## Sus scrofa EEA1 Early endosome antigen 1 [A0A5G2RJ76]

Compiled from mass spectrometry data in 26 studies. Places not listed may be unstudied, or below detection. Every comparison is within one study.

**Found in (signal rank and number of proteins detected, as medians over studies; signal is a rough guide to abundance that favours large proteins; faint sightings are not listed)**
• endometrium: rank 240 of 5100 (1 study)
• left ventricle: rank 640 of 5000 (1 study)
• anterior pituitary cells: rank 730 of 6400 (1 study)
• right ventricle: rank 680 of 5000 (1 study)
• right atrium: rank 730 of 5200 (1 study)
• left atrium: rank 740 of 5200 (1 study)
• skeletal muscle: rank 320 of 780 (1 study)
• airway leukocytes: rank 740 of 2400 (1 study)
• cerebral cortex: rank 1100 of 4600 (1 study)
• kidney: rank 930 of 3300 (1 study)
• lung lower lobe: rank 930 of 3200 (1 study)
• IPEC-J2 cells (Sus scrofa with Salmonella enterica): rank 760 of 2100 (1 study)
• lung upper lobe: rank 970 of 2900 (1 study)
• IPEC-J2 cells: rank 860 of 2000 (1 study)
• pancreatic ductal organoids: rank 1700 of 8300 (1 study)
• glomerulus: rank 720 of 1400 (1 study)
• heart left ventricle: rank 1200 of 3500 (1 study)
• lung: rank 1400 of 4600 (1 study)
• cecum: rank 1300 of 3500 (1 study)
• caudate nucleus: rank 1600 of 5100 (1 study)
• fermented sausage (Sus scrofa with Lactococcus lactis): rank 1100 of 1900 (1 study)
• liver: rank 1600 of 3700 (2 studies, 1300 to 1900)
• breast: rank 1200 of 2200 (1 study)
• lung: rank 1700 of 4200 (2 studies, 750 to 2700)
• stomach pylorus: rank 1500 of 3000 (1 study)
• heart: rank 1400 of 2400 (1 study)
• longissimus dorsi muscle: rank 2100 of 5100 (1 study)
• pancreas: rank 2400 of 6500 (2 studies, 1900 to 2900)
• ileum: rank 1700 of 3300 (1 study)
• granulosa cells: rank 2000 of 4300 (1 study)
• artery: rank 1400 of 2100 (1 study)
• duodenum: rank 2000 of 3500 (1 study)
• distal colon: rank 2000 of 3200 (1 study)
• jejunum: rank 2100 of 3500 (1 study)
• proximal colon: rank 2100 of 3500 (1 study)
• skeletal muscle: rank 2000 of 3000 (1 study)

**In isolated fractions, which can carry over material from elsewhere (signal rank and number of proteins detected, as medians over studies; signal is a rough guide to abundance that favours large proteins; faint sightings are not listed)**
• liver, cytosol: rank 170 of 1300 (1 study)